Msh6, DNA mismatch repair protein in Rattus norvegicus

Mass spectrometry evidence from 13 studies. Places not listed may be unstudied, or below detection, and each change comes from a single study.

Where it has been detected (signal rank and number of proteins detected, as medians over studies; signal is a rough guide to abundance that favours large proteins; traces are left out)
* thymus; no. 330 of 3800 (1 study)
* heart primordium; no. 490 of 7200 (1 study)
* primitive heart tube; no. 910 of 7100 (1 study)
* INS-1E cells; no. 980 of 6300 (2 studies, 260 to 1700)
* RCS cells; no. 830 of 3400 (1 study)
* INS-1 cells; no. 1100 of 5000 (1 study)
* R28 cells; no. 1100 of 4200 (1 study)
* astrocytes; no. 1000 of 3700 (1 study)
* Sertoli cells; no. 1900 of 4400 (1 study)
* spermatocytes; no. 2400 of 4300 (1 study)
* spermatids; no. 2400 of 4200 (1 study)
* testis; no. 3000 of 5600 (1 study)
* neurointermediate lobe of pituitary; no. 3600 of 7000 (1 study)
* kidney; no. 3100 of 5100 (1 study)
* lung; no. 4900 of 7600 (2 studies, 3400 to 6500)

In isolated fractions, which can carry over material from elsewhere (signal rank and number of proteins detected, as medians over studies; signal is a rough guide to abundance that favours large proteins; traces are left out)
* INS-1E cells, membranes; no. 950 of 9300 (1 study)
* L6 myoblasts, membranes; no. 1500 of 6200 (1 study)
* INS-1E cells, cytoplasm; no. 1600 of 6800 (1 study)
* INS-1E cells, nucleus; no. 2300 of 9300 (1 study)

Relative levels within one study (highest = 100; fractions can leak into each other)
* fractions of INS-1E cells: membranes 100, cytoplasm 57, whole 49, nucleus 33

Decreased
* 3 days of differentiation vs undifferentiated myoblasts, in membrane-enriched fraction of rat L6 myoblast cell line differentiated into myotubes: 1.4× (n=3)
* 7-day myotubes vs undifferentiated myoblasts, in membrane-enriched fraction of rat L6 myoblast cell line differentiated into myotubes: 1.4× (n=3)

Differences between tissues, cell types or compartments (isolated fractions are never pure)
* membrane fraction vs total lysate, in Rattus norvegicus INS-1E cells: 1.6× higher (n=3)
* nucleus vs total lysate, in Rattus norvegicus INS-1E cells: 1.5× lower (n=3)